**Metabolites identified in pooled tissues of Schisandra chinensis**

Schisandra chinensis is a woody climbing vine of north-east Asia whose red berries are used in traditional medicine. It is best known for dibenzocyclooctadiene lignans such as schizandrin and the gomisins. Material from several tissues of the plant was combined into one reference sample. Compounds were named by matching their fragment spectra to reference libraries.

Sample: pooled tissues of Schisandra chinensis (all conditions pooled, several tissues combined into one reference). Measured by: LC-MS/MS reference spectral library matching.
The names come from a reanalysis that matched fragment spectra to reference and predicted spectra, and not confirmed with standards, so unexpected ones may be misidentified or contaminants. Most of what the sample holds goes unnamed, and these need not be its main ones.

- 2-Isopropylmalic acid
- 3,4,5-Trimethoxyphenol
- 3,4-Dimethyl-2,5-bis(3,4,5-trimethoxyphenyl)oxolane
- 3-O-Feruloylquinic acid
- 4-[(1S,2S)-1-Hydroxy-2-[2-methoxy-4-[(E)-prop-1-enyl]phenoxy]propyl]-2-methoxyphenol
- 4-Oxododecanedioic acid
- 4-p-Coumaroylquinic acid
- 5'-Deoxy-5'-(methylsulfinyl)adenosine
- 5'-Methylthioadenosine
- Adenine
- Azelaic acid
- Caffeoylquinic acid
- Chlorogenic acid
- Choline
- Citric acid
- Cysteinylglycine
- Dihydrokaempferol
- Epigallocatechin
- Glutamic acid
- Glutamine
- Glycerophosphocholine
- Gomisin J
- Guanosine
- Jasmonic acid
- Loliolide
- Maltol
- Mucic acid
- N-Acetylphenylalanine
- N-Acetyltryptophan
- N6-Threonylcarbamoyladenosine
- Pantothenic acid
- Phenylalanine
- Phloretin
- Pinocembrin
- Quinic acid
- Riboflavin
- Schisandrin B
- Schizandrin
- Sinapic acid
- Syringetin
- Syringic acid
- Tryptophan
- Tyrosine

Schizandrin, schisandrin B and gomisin J are dibenzocyclooctadiene lignans characteristic of the genus, and they appear alongside simpler lignan-type and trimethoxyphenyl compounds. Much of the rest is phenylpropanoid metabolism, including chlorogenic acid, feruloyl- and coumaroylquinic acids and sinapic acid, together with common primary metabolites such as amino acids, nucleosides and citric acid. Because the tissues were pooled, no compound can be assigned to a particular organ, and names based on spectral matching alone are tentative, especially where isomers exist.